Title: Dtx4 E3 ubiquitin-protein ligase DTX4, Mus musculus

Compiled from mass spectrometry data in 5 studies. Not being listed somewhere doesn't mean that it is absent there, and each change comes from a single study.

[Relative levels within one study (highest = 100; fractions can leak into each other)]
- fractions of 4T1 cells: small extracellular vesicles 100, large extracellular vesicles 3, blebbisomes 2

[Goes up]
- 6-AN/Cys@ZIF-8 (24 h) vs untreated — mouse Hepa1-6 hepatoma cells — 1.7x (n=4)
- cerulein-induced acute pancreatitis vs sham — pancreas of mice — 1.9x (n=6)

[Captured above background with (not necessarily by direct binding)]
- PSD95 intrabody-TurboID vs control TurboID, wild-type mice, 1 month — biotinylated proteins captured from hippocampal CA1 pyramidal neurons of mice — 2.5x (n=4)
- PSD95 intrabody-TurboID vs control TurboID, AppNL-G-F mice, 6 months — biotinylated proteins captured from hippocampal CA1 pyramidal neurons of mice — 4.1x (n=4)
- PSD95 intrabody-TurboID vs control TurboID — biotinylated proteins captured from hippocampal CA1 pyramidal neurons of mice — 2.5x (n=4)

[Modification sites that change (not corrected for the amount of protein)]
- S273 phosphorylation (Q6PDK8): pilocarpine-induced status epilepticus vs mock treatment, both 24 h after, diazepam given to both — hippocampus of adult male C57BL/6N mice — 1.3x lower (n=4)